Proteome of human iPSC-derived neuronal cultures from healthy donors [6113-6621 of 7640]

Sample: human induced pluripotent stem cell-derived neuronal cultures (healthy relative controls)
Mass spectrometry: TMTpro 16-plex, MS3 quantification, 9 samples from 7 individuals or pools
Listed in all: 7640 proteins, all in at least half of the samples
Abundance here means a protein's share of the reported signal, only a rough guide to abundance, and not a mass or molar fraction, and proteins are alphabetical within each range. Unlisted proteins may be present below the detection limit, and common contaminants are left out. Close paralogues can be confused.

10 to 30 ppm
Phospholipid-transporting ATPase ABCA3 (ABCA3)
Protein ABHD13 (ABHD13)
Acyl-CoA dehydrogenase family member 11 (ACAD11)
Acyl-coenzyme A thioesterase 1 (ACOT1)
Long-chain-fatty-acid--CoA ligase 6 (ACSL6)
Pituitary adenylate cyclase-activating polypeptide type I receptor (ADCYAP1R1)
Adenylosuccinate synthetase isozyme 1 (ADSS1)
AF4/FMR2 family member 3 (AFF3)
Mitochondrial 10-formyltetrahydrofolate dehydrogenase (ALDH1L2)
UDP-N-acetylglucosamine transferase subunit ALG13 (ALG13)
Dolichyl pyrophosphate Man9GlcNAc2 alpha-1,3-glucosyltransferase (ALG6)
Activating molecule in BECN1-regulated autophagy protein 1 (AMBRA1)
Angiomotin-like protein 1 (AMOTL1)
Protein angel homolog 1 (ANGEL1)
Amyloid-beta A4 precursor protein-binding family A member 1 (APBA1)
Amyloid beta precursor protein binding family B member 2 (APBB2)
Apolipoprotein L2 (APOL2)
Rho GTPase-activating protein 39 (ARHGAP39)
ADP-ribosylation factor-like protein 4C (ARL4C)
Argininosuccinate synthase (ASS1)
V-type proton ATPase 16 kDa proteolipid subunit c (ATP6V0C)
Copper-transporting ATPase 1 (ATP7A)
Phospholipid-transporting ATPase IB (ATP8A2)
Ataxin-7-like protein 3 (ATXN7L3)
Aurora kinase B (AURKB)
N-acetyl-beta-glucosaminyl-glycoprotein 4-beta-N-acetylgalactosaminyltransferase 1 (B4GALNT4)
Beta-1,4-glucuronyltransferase 1 (B4GAT1)
Bcl-2 homologous antagonist/killer (BAK1)
BCL-6 corepressor (BCOR)
BET1-like protein (BET1L)
BCL2/adenovirus E1B 19 kDa protein-interacting protein 3-like (BNIP3L)
BLOC-1-related complex subunit 8 (BORCS8)
Bromodomain testis-specific protein (BRDT)
BRI3-binding protein (BRI3BP)
Bromodomain and WD repeat-containing protein 1 (BRWD1)
Mitotic checkpoint serine/threonine-protein kinase BUB1 beta (BUB1B)
UPF0547 protein C16orf87 (C16orf87)
UPF0711 protein C18orf21 (C18orf21)
Phospholipid transfer protein C2CD2L (C2CD2L)
Calretinin (CALB2)
N-acetylneuraminate (7)9-O-acetyltransferase (CASD1)
Protein CBFA2T2 (CBFA2T2)
Coiled-coil domain-containing protein 167 (CCDC167)
Coiled-coil domain-containing protein 32 (CCDC32)
Cyclin-Y (CCNY)
Cyclin-dependent kinase 19 (CDK19)
Cyclin-dependent kinase 2-associated protein 1 (CDK2AP1)
Cyclin-dependent kinase 8 (CDK8)
Major centromere autoantigen B (CENPB)
Centromere protein Q (CENPQ)
Choline kinase alpha (CHKA)
Chondroitin sulfate glucuronyltransferase (CHPF2)
Corepressor interacting with RBPJ 1 (CIR1)
Dual specificity protein kinase CLK4 (CLK4)
Clusterin-associated protein 1 (CLUAP1)
Clavesin-2 (CLVS2)
Metal transporter CNNM4 (CNNM4)
Centrobin (CNTROB)
COMM domain-containing protein 1 (COMMD1)
Atypical kinase COQ8A, mitochondrial (COQ8A)
Carbamoyl-phosphate synthase [ammonia], mitochondrial (CPS1)
Protein CUSTOS (CUSTOS)
CXXC-type zinc finger protein 4 (CXXC4)
Cytohesin-1 (CYTH1)
Discoidin, CUB and LCCL domain-containing protein 2 (DCBLD2)
Sphingolipid delta(4)-desaturase DES1 (DEGS1)
DENN domain-containing protein 5A (DENND5A)
DNA fragmentation factor subunit beta (DFFB)
Diacylglycerol O-acyltransferase 1 (DGAT1)
ATP-dependent RNA helicase DHX33 (DHX33)
Delta-like protein 1 (DLL1)
2-(3-amino-3-carboxypropyl)histidine synthase subunit 1 (DPH1)
2-(3-amino-3-carboxypropyl)histidine synthase subunit 2 (DPH2)
Dystrobrevin alpha (DTNA)
Dual specificity protein phosphatase 16 (DUSP16)
Decapping and exoribonuclease protein (DXO)
Cytoplasmic dynein 2 light intermediate chain 1 (DYNC2LI1)
Dynein light chain Tctex-type protein 2B (DYNLT2B)
Dual specificity tyrosine-phosphorylation-regulated kinase 1B (DYRK1B)
Transcription factor E2F3 (E2F3)
Erythroid differentiation-related factor 1 (EDRF1)
EH domain-containing protein 4 (EHD4)
Eukaryotic translation initiation factor 4E-binding protein 1 (EIF4EBP1)
Endosome/lysosome-associated apoptosis and autophagy regulator 1 (ELAPOR1)
ETS-related transcription factor Elf-2 (ELF2)
DNA excision repair protein ERCC-1 (ERCC1)
DNA excision repair protein ERCC-6-like (ERCC6L)
Exostosin-2 (EXT2)
Fatty acid-binding protein, heart (FABP3)
Protein FAM200C (FAM200C)
Leucine repeat adapter protein 25 (FAM89B)
F-box only protein 30 (FBXO30)
F-box/SPRY domain-containing protein 1 (FBXO45)
Ferredoxin-2, mitochondrial (FDX2)
Fibroblast growth factor receptor 1 (FGFR1)
FGGY carbohydrate kinase domain-containing protein (FGGY)
FHF complex subunit HOOK-interacting protein 2B (FHIP2B)
tRNA (cytidine(32)/guanosine(34)-2'-O)-methyltransferase (FTSJ1)
Glutamyl-tRNA(Gln) amidotransferase subunit C, mitochondrial (GATC)
GDP-D-glucose phosphorylase 1 (GDPGP1)
Guanine nucleotide-binding protein G(I)/G(S)/G(O) subunit gamma-7 (GNG7)
Golgin subfamily A member 1 (GOLGA1)
G protein-regulated inducer of neurite outgrowth 3 (GPRIN3)
Glutamate receptor ionotropic, delta-1 (GRID1)
Glutamate receptor ionotropic, delta-2 (GRID2)
Histone H1t (H1-6)
Haloacid dehalogenase-like hydrolase domain-containing protein 3 (HDHD3)
Protein HEXIM2 (HEXIM2)
Intraflagellar transport protein 20 homolog (IFT20)
Intraflagellar transport protein 52 homolog (IFT52)
Interferon regulatory factor 3 (IRF3)
Iroquois-class homeodomain protein IRX-2 (IRX2)
Potassium voltage-gated channel subfamily B member 2 (KCNB2)
Potassium voltage-gated channel subfamily KQT member 2 (KCNQ2)
BTB/POZ domain-containing protein KCTD5 (KCTD5)
Kelch-like ECH-associated protein 1 (KEAP1)
Uncharacterized protein KIAA2013 (KIAA2013)
Kelch-like protein 14 (KLHL14)
Kelch-like protein 42 (KLHL42)
KICSTOR complex protein kaptin (KPTN)
La-related protein 1B (LARP1B)
Protein lin-37 homolog (LIN37)
Protein lin-54 homolog (LIN54)
Protein lin-9 homolog (LIN9)
Limb region 1 protein homolog (LMBR1)
Lysosomal cobalamin transport escort protein LMBD1 (LMBRD1)
Leucine-rich repeat-containing protein 1 (LRRC1)
Leucine-rich repeat transmembrane neuronal protein 2 (LRRTM2)
Protein LTV1 homolog (LTV1)
Macrophage immunometabolism regulator (MACIR)
MAP7 domain-containing protein 3 (MAP7D3)
E3 ubiquitin-protein ligase MARCHF6 (MARCHF6)
Meiosis regulator and mRNA stability factor 1 (MARF1)
Serine/threonine-protein kinase greatwall (MASTL)
MAP3K12-binding inhibitory protein 1 (MBIP)
Membrane-bound glycerophospholipid O-acyltransferase 2 (MBOAT2)
NADP-dependent malic enzyme, mitochondrial (ME3)
Protein MEMO1 (MEMO1)
RNA-binding E3 ubiquitin-protein ligase MEX3C (MEX3C)
Hippocampus abundant transcript 1 protein (MFSD14A)
Alpha-1,6-mannosyl-glycoprotein 2-beta-N-acetylglucosaminyltransferase (MGAT2)
Methylmalonic aciduria type A protein, mitochondrial (MMAA)
MPN domain-containing protein (MPND)
MAGUK p55 subfamily member 7 (MPP7)
Maestro heat-like repeat-containing protein family member 1 (MROH1)
Large ribosomal subunit protein mL51 (MRPL51)
Large ribosomal subunit protein mL52 (MRPL52)
Large ribosomal subunit protein mL54 (MRPL54)
Large ribosomal subunit protein mL63 (MRPL57)
Methionine-R-sulfoxide reductase B2, mitochondrial (MSRB2)
Mitochondrial amidoxime reducing component 2 (MTARC2)
Peptide chain release factor 1, mitochondrial (MTRF1)
Myeloid differentiation primary response protein MyD88 (MYD88)
Myosin-14 (MYH14)
Myosin-15 (MYH15)
Alpha-N-acetylglucosaminidase (NAGLU)
Protein NATD1 (NATD1)
Neutral cholesterol ester hydrolase 1 (NCEH1)
Necdin (NDN)
Arginine-hydroxylase NDUFAF5, mitochondrial (NDUFAF5)
Na(+)/H(+) exchange regulatory cofactor NHE-RF2 (NHERF2)
Neuroligin-2 (NLGN2)
Nucleoside diphosphate kinase 6 (NME6)
Ribosome biogenesis protein NOP53 (NOP53)
COUP transcription factor 1 (NR2F1)
Nuclear receptor-binding factor 2 (NRBF2)
7-methylguanosine phosphate-specific 5'-nucleotidase (NT5C3B)
Nucleotide triphosphate diphosphatase NUDT15 (NUDT15)
Diphosphoinositol polyphosphate phosphohydrolase 2 (NUDT4)
3-oxoacyl-[acyl-carrier-protein] synthase, mitochondrial (OXSM)
PPP2R1A-PPP2R2A-interacting phosphatase regulator 1 (PABIR1)
Paired box protein Pax-7 (PAX7)
Protocadherin beta-2 (PCDHB2)
Protein-L-isoaspartate O-methyltransferase domain-containing protein 1 (PCMTD1)
Protein-L-isoaspartate O-methyltransferase domain-containing protein 2 (PCMTD2)
Choline-phosphate cytidylyltransferase B (PCYT1B)
3',5'-cyclic-AMP phosphodiesterase 4B (PDE4B)
Peroxisomal membrane protein PEX16 (PEX16)
Peroxisome biogenesis factor 2 (PEX2)
Phosphoglycerate kinase 2 (PGK2)
PIN2/TERF1-interacting telomerase inhibitor 1 (PINX1)
85/88 kDa calcium-independent phospholipase A2 (PLA2G6)
Serine/threonine-protein kinase PLK1 (PLK1)
Patatin-like phospholipase domain-containing protein 4 (PNPLA4)
DNA-directed RNA polymerases I and III subunit RPAC2 (POLR1D)
DNA-directed RNA polymerase III subunit RPC8 (POLR3H)
POU domain, class 4, transcription factor 2 (POU4F2)
Peptidyl-prolyl cis-trans isomerase C (PPIC)
Lysosomal thioesterase PPT2 (PPT2)
Protein regulator of cytokinesis 1 (PRC1)
Prickle-like protein 2 (PRICKLE2)
5'-AMP-activated protein kinase subunit gamma-2 (PRKAG2)
Major prion protein (PRNP)
Vitamin K-dependent protein S (PROS1)
Proteasome assembly chaperone 3 (PSMG3)
Phosphatidylserine synthase 2 (PTDSS2)
Peptidyl-tRNA hydrolase (PTRH1)
Pseudouridylate synthase PUS7L (PUS7L)
Rab11 family-interacting protein 1 (RAB11FIP1)
Ras-related protein Rab-32 (RAB32)
Ras-related protein Rab-39A (RAB39A)
Rap1 GTPase-activating protein 2 (RAP1GAP2)
E3 ubiquitin-protein ligase RBX1 (RBX1)
Proto-oncogene c-Rel (REL)
RELT-like protein 1 (RELL1)
All-trans-retinol 13,14-reductase (RETSAT)
Regulating synaptic membrane exocytosis protein 4 (RIMS4)
RecQ-mediated genome instability protein 1 (RMI1)
Ribonuclease H2 subunit C (RNASEH2C)
E3 ubiquitin-protein ligase RNF5 (RNF5)
Ribonuclease P protein subunit p25-like protein (RPP25L)
Small ribosomal subunit protein eS27 (RPS27)
Ribosomal protein S6 kinase delta-1 (RPS6KC1)
Ras-related GTP-binding protein D (RRAGD)
Rotatin (RTTN)
RUN domain-containing protein 3B (RUNDC3B)
RING1 and YY1-binding protein (RYBP)
Protein S100-A16 (S100A16)
Sal-like protein 4 (SALL4)
Histone deacetylase complex subunit SAP30L (SAP30L)
Signal peptide, CUB and EGF-like domain-containing protein 3 (SCUBE3)
Sentrin-specific protease 1 (SENP1)
Sentrin-specific protease 2 (SENP2)
Sentrin-specific protease 6 (SENP6)
Leukocyte elastase inhibitor (SERPINB1)
SH2B adapter protein 1 (SH2B1)
SH2 domain-containing protein 3C (SH2D3C)
SH3 and PX domain-containing protein 2A (SH3PXD2A)
Protein Shroom3 (SHROOM3)
SLAIN motif-containing protein 1 (SLAIN1)
Solute carrier family 12 member 5 (SLC12A5)
Solute carrier family 12 member 9 (SLC12A9)
CMP-sialic acid transporter (SLC35A1)
Sodium-dependent multivitamin transporter (SLC5A6)
Sodium/calcium exchanger 1 (SLC8A1)
SLIT and NTRK-like protein 1 (SLITRK1)
Mothers against decapentaplegic homolog 1 (SMAD1)
SPARC-related modular calcium-binding protein 1 (SMOC1)
Single-strand selective monofunctional uracil DNA glycosylase (SMUG1)
Sorting nexin-11 (SNX11)
Transcription factor SOX-13 (SOX13)
Protein Spindly (SPDL1)
Spindlin-3 (SPIN3)
Serine/threonine-protein kinase 35 (STK35)
Succinyl-CoA:glutarate CoA-transferase (SUGCT)
Synaptotagmin-like protein 2 (SYTL2)
Transmembrane anterior posterior transformation protein 1 homolog (TAPT1)
Deoxyribonuclease TATDN3 (TATDN3)
TBC1 domain family member 10A (TBC1D10A)
Transcription elongation factor A protein 2 (TCEA2)
Transcription elongation factor A protein-like 3 (TCEAL3)
Transcription factor 4 (TCF4)
Thiamine-triphosphatase (THTPA)
Mitochondrial import inner membrane translocase subunit Tim10 B (TIMM10B)
Transducin-like enhancer protein 1 (TLE1)
Transmembrane 9 superfamily member 1 (TM9SF1)
Transmembrane protein 134 (TMEM134)
Transmembrane protein 168 (TMEM168)
Transmembrane protein 9B (TMEM9B)
Transmembrane and ubiquitin-like domain-containing protein 1 (TMUB1)
Trinucleotide repeat-containing gene 18 protein (TNRC18)
Mitochondrial import receptor subunit TOM7 homolog (TOMM7)
DNA topoisomerase 3-alpha (TOP3A)
Torsin-2A (TOR2A)
Torsin-3A (TOR3A)
Quinone oxidoreductase PIG3 (TP53I3)
TNF receptor-associated factor 4 (TRAF4)
Trafficking kinesin-binding protein 1 (TRAK1)
Trafficking protein particle complex subunit 2B (TRAPPC2B)
E3 ubiquitin-protein ligase TRIM4 (TRIM4)
Tripartite motif-containing protein 44 (TRIM44)
E3 ubiquitin-protein ligase TRIM9 (TRIM9)
tRNA (adenine(58)-N(1))-methyltransferase, mitochondrial (TRMT61B)
tRNA-splicing endonuclease subunit Sen54 (TSEN54)
Teashirt homolog 3 (TSHZ3)
U5 small nuclear ribonucleoprotein TSSC4 (TSSC4)
Tetratricopeptide repeat protein 39C (TTC39C)
Tetratricopeptide repeat protein 8 (TTC8)
Twisted gastrulation protein homolog 1 (TWSG1)
Thioredoxin domain-containing protein 16 (TXNDC16)
Ubiquitin-conjugating enzyme E2 B (UBE2B)
Ubiquitin-conjugating enzyme E2 G2 (UBE2G2)
Ubiquitin-conjugating enzyme E2 T (UBE2T)
Uridine-cytidine kinase-like 1 (UCKL1)
Serine/threonine-protein kinase ULK3 (ULK3)
Ubiquitin carboxyl-terminal hydrolase 54 (USP54)
USP6 N-terminal-like protein (USP6NL)
rRNA-processing protein UTP23 homolog (UTP23)
U3 small nucleolar RNA-associated protein 25 homolog (UTP25)
UV radiation resistance-associated gene protein (UVRAG)
Vesicle-associated membrane protein 2 (VAMP2)
Vacuolar protein sorting-associated protein 54 (VPS54)
WD repeat-containing protein 55 (WDR55)
Zinc finger and BTB domain-containing protein 41 (ZBTB41)
Zinc finger CCHC domain-containing protein 9 (ZCCHC9)
Palmitoyltransferase ZDHHC4 (ZDHHC4)
Zinc finger homeobox protein 2 (ZFHX2)
Zinc finger protein 64 (ZFP64)
Protrudin (ZFYVE27)
Zinc finger MYM-type protein 1 (ZMYM1)
Zinc finger protein 131 (ZNF131)
Zinc finger protein 337 (ZNF337)
Zinc finger protein 362 (ZNF362)
Zinc finger protein 432 (ZNF432)
Zinc finger protein 444 (ZNF444)
Zinc finger protein 574 (ZNF574)
Zinc finger protein 91 (ZNF91)
U2 small nuclear ribonucleoprotein auxiliary factor 35 kDa subunit-related protein 2 (ZRSR2)

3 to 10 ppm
ATP-binding cassette sub-family A member 2 (ABCA2)
Putative protein-lysine deacylase ABHD14B (ABHD14B)
Acyl-CoA dehydrogenase family member 10 (ACAD10)
Actin-related protein 6 (ACTR6)
Protein AHNAK2 (AHNAK2)
Ankyrin repeat domain-containing protein 13D (ANKRD13D)
Aryl hydrocarbon receptor nuclear translocator (ARNT)
Aspartate beta-hydroxylase domain-containing protein 2 (ASPHD2)
BBSome complex member BBS1 (BBS1)
Bcl-2-like protein 2 (BCL2L2)
D-beta-hydroxybutyrate dehydrogenase, mitochondrial (BDH1)
Bromodomain and PHD finger-containing protein 3 (BRPF3)
Seipin (BSCL2)
BTB/POZ domain-containing protein 2 (BTBD2)
UPF0669 protein C6orf120 (C6orf120)
Caspase-2 (CASP2)
3-oxoacyl-[acyl-carrier-protein] reductase (CBR4)
Coiled-coil domain-containing protein 82 (CCDC82)
Codanin-1 (CDAN1)
Anaphase-promoting complex subunit CDC26 (CDC26)
Centrosomal protein of 120 kDa (CEP120)
Ceramide kinase (CERK)
E3 ubiquitin-protein ligase CHFR (CHFR)
CCR4-NOT transcription complex subunit 6-like (CNOT6L)
Consortin (CNST)
Contactin-associated protein-like 5 (CNTNAP5)
Collagen alpha-2(IV) chain (COL4A2)
Ubiquinone biosynthesis O-methyltransferase, mitochondrial (COQ3)
Cytochrome c oxidase assembly protein COX19 (COX19)
Probable carboxypeptidase X1 (CPXM1)
Divergent protein kinase domain 2A (DIPK2A)
Docking protein 1 (DOK1)
Protein ecdysoneless homolog (ECD)
EEF1A lysine methyltransferase 2 (EEF1AKMT2)
Endonuclease G, mitochondrial (ENDOG)
Enhancer of polycomb homolog 2 (EPC2)
Mammalian ependymin-related protein 1 (EPDR1)
Epiplakin (EPPK1)
GTPase Era, mitochondrial (ERAL1)
Fanconi anemia core complex-associated protein 100 (FAAP100)
Constitutive coactivator of PPAR-gamma-like protein 2 (FAM120C)
Protein FAM171B (FAM171B)
Protein FAM221A (FAM221A)
F-box DNA helicase 1 (FBH1)
Fibulin-1 (FBLN1)
Frizzled-2 (FZD2)
Granule associated Rac and RHOG effector protein 1 (GARRE1)
GATA zinc finger domain-containing protein 1 (GATAD1)
Non-lysosomal glucosylceramidase (GBA2)
Gem-associated protein 7 (GEMIN7)
Gem-associated protein 8 (GEMIN8)
Guanine nucleotide-binding protein subunit beta-5 (GNB5)
Golgi reassembly-stacking protein 1 (GORASP1)
Glutamate receptor 1 (GRIA1)
Potassium/sodium hyperpolarization-activated cyclic nucleotide-gated channel 4 (HCN4)
Heme oxygenase 1 (HMOX1)
Homeobox protein Hox-B3 (HOXB3)
Heat shock factor protein 2 (HSF2)
DNA-binding protein inhibitor ID-4 (ID4)
Intraflagellar transport protein 57 homolog (IFT57)
Immunoglobulin-like domain-containing receptor 2 (ILDR2)
SOSS complex subunit C (INIP)
Iron-responsive element-binding protein 2 (IREB2)
Isochorismatase domain-containing protein 2 (ISOC2)
Inositol-trisphosphate 3-kinase C (ITPKC)
Protein JTB (JTB)
Kelch repeat and BTB domain-containing protein 2 (KBTBD2)
Kelch repeat and BTB domain-containing protein 4 (KBTBD4)
BTB/POZ domain-containing protein KCTD18 (KCTD18)
Bifunctional peptidase and arginyl-hydroxylase JMJD5 (KDM8)
Krueppel-like factor 12 (KLF12)
Kelch-like protein 3 (KLHL3)
Laminin subunit beta-1 (LAMB1)
Galectin-1 (LGALS1)
Lysophosphatidylcholine acyltransferase 2 (LPCAT2)
Phosphatidate phosphatase LPIN1 (LPIN1)
Leucine-rich repeat-containing protein 49 (LRRC49)
U7 snRNA-associated Sm-like protein LSm11 (LSM11)
Latent-transforming growth factor beta-binding protein 1 (LTBP1)
Latexin (LXN)
Leucine zipper putative tumor suppressor 2 (LZTS2)
Melanoma-associated antigen H1 (MAGEH1)
Mitogen-activated protein kinase kinase kinase 20 (MAP3K20)
MAP/microtubule affinity-regulating kinase 4 (MARK4)
Microtubule-associated serine/threonine-protein kinase 2 (MAST2)
Mitochondrial calcium uniporter regulator 1 (MCUR1)
MAM domain-containing glycosylphosphatidylinositol anchor protein 1 (MDGA1)
Mediator of RNA polymerase II transcription subunit 9 (MED9)
Histidine protein methyltransferase 1 homolog (METTL18)
Protein AF-9 (MLLT3)
Transcriptional activator MN1 (MN1)
Meiotic nuclear division protein 1 homolog (MND1)
Molybdopterin synthase catalytic subunit (MOCS2)
Motile sperm domain-containing protein 1 (MOSPD1)
Large ribosomal subunit protein mL42 (MRPL42)
Mitochondrial fission process protein 1 (MTFP1)
Protein MTSS 1 (MTSS1)
Musculoskeletal embryonic nuclear protein 1 (MUSTN1)
Unconventional myosin-Ie (MYO1E)
Protein NDRG1 (NDRG1)
Neuralized-like protein 4 (NEURL4)
Neurogranin (NRGN)
Oligophrenin-1 (OPHN1)
ORM1-like protein 1 (ORMDL1)
Oxysterol-binding protein 2 (OSBP2)
Oxidoreductase NAD-binding domain-containing protein 1 (OXNAD1)
ATPase PAAT (PAAT)
PABIR family member 2 (PABIR2)
Polyadenylate-binding protein 5 (PABPC5)
Protocadherin-17 (PCDH17)
Protocadherin-9 (PCDH9)
Polycomb group RING finger protein 1 (PCGF1)
Polycomb group RING finger protein 3 (PCGF3)
Programmed cell death protein 7 (PDCD7)
[Pyruvate dehydrogenase (acetyl-transferring)] kinase isozyme 2, mitochondrial (PDK2)
Phagosome assembly factor 1 (PHAF1)
Sesquipedalian-1 (PHETA1)
Phosphatidylinositol N-acetylglucosaminyltransferase subunit Q (PIGQ)
Pleckstrin homology domain-containing family G member 1 (PLEKHG1)
Plastin-1 (PLS1)
DNA polymerase subunit gamma-2 (POLG2)
DNA-directed RNA polymerases I, II, and III subunit RPABC4 (POLR2K)
DNA-directed RNA polymerase III subunit RPC4 (POLR3D)
Protein O-mannosyl-transferase 1 (POMT1)
Ribonuclease P/MRP protein subunit POP5 (POP5)
Protection of telomeres protein 1 (POT1)
Protein phosphatase 1 regulatory subunit 3D (PPP1R3D)
Serine/threonine-protein kinase D1 (PRKD1)
Prominin-1 (PROM1)
Protein PRR14L (PRR14L)
Protein prenyltransferase alpha subunit repeat-containing protein 1 (PTAR1)
Protein tyrosine phosphatase type IVA 1 (PTP4A1)
Rab-3A-interacting protein (RAB3IP)
Prenylated Rab acceptor protein 1 (RABAC1)
Ran-binding protein 17 (RANBP17)
Ribokinase (RBKS)
Roquin-1 (RC3H1)
DNA-binding protein RFX2 (RFX2)
Rhophilin-2 (RHPN2)
Regulating synaptic membrane exocytosis protein 2 (RIMS2)
Serine/threonine-protein kinase RIO2 (RIOK2)
E3 ubiquitin-protein ligase RNF138 (RNF138)
RING-box protein 2 (RNF7)
Ribosomal protein S6 kinase beta-2 (RPS6KB2)
Ras-related GTP-binding protein A (RRAGA)
Ras-related protein R-Ras (RRAS)
Protein CBFA2T1 (RUNX1T1)
Signal peptide, CUB and EGF-like domain-containing protein 1 (SCUBE1)
Semaphorin-5B (SEMA5B)
Sphingosine-1-phosphate phosphatase 1 (SGPP1)
Short stature homeobox protein 2 (SHOX2)
Homeobox protein SIX5 (SIX5)
Equilibrative nucleoside transporter 1 (SLC29A1)
SLIT and NTRK-like protein 5 (SLITRK5)
SWI/SNF-related matrix-associated actin-dependent regulator of chromatin subfamily A member 2 (SMARCA2)
Sphingomyelin phosphodiesterase (SMPD1)
Syntaphilin (SNPH)
U11/U12 small nuclear ribonucleoprotein 48 kDa protein (SNRNP48)
STARD3 N-terminal-like protein (STARD3NL)
Syntaxin-17 (STX17)
Surfeit locus protein 2 (SURF2)
Transcription initiation factor TFIID subunit 9 (TAF9)
Transcription initiation factor TFIID subunit 9B (TAF9B)
Tectonic-3 (TCTN3)
Transcription factor E3 (TFE3)
TCF3 fusion partner (TFPT)
Mitochondrial import inner membrane translocase subunit Tim22 (TIMM22)
Metalloproteinase inhibitor 2 (TIMP2)
Transmembrane and coiled-coil domain-containing protein 6 (TMCO6)
DNA topoisomerase 2-binding protein 1 (TOPBP1)
Cellular tumor antigen p53 (TP53)
Protein-tyrosine sulfotransferase 1 (TPST1)
E3 ubiquitin-protein ligase TRIM11 (TRIM11)
E3 ubiquitin-protein ligase TRIM56 (TRIM56)
tRNA (adenine(58)-N(1))-methyltransferase catalytic subunit TRMT61A (TRMT61A)
Testis-specific Y-encoded-like protein 4 (TSPYL4)
Tetratricopeptide repeat protein 9B (TTC9B)
Titin (TTN)
Tubby protein homolog (TUB)
Tubulin beta-8 chain (TUBB8)
Tubulin epsilon chain (TUBE1)
Ubiquitin-conjugating enzyme E2 E3 (UBE2E3)
Regulator of nonsense transcripts 3A (UPF3A)
Ubiquitin carboxyl-terminal hydrolase 12 (USP12)
Ubiquitin carboxyl-terminal hydrolase 31 (USP31)
Protein YIPF6 (YIPF6)
Zinc finger and BTB domain-containing protein 39 (ZBTB39)
Zinc finger CCCH domain-containing protein 3 (ZC3H3)
mRNA decay activator protein ZFP36L2 (ZFP36L2)
Zinc finger protein 136 (ZNF136)
Zinc finger protein 154 (ZNF154)
Zinc finger protein 250 (ZNF250)
Zinc finger protein 587 (ZNF587)
Zinc finger protein 593 (ZNF593)
Zinc finger protein 649 (ZNF649)
Zinc finger protein 714 (ZNF714)
Zinc finger protein 737 (ZNF737)
Zinc finger protein 836 (ZNF836)
Zinc finger protein 845 (ZNF845)
Zinc finger protein 865 (ZNF865)
ZZ-type zinc finger-containing protein 3 (ZZZ3)